Title: Cer 43:2;O2

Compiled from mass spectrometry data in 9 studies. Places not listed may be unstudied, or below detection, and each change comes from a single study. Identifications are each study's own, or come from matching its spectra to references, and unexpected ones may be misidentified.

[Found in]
• blood plasma (Homo sapiens)  2 studies
• skeletal muscle (Danio rerio)  1 study
• medulla (Mus musculus)  1 study
• pons (Mus musculus)  1 study
• heart (Mus musculus)  1 study
• cerebral cortex (Mus musculus)  1 study
• feces (Mus musculus)  1 study
• hippocampus (Rattus norvegicus)  1 study
• optic tectum (Xenopus laevis)  1 study

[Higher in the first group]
• feces of adult C57BL/6 mice; specific-pathogen-free microbiota vs germ-free: 2.6-fold (n=6)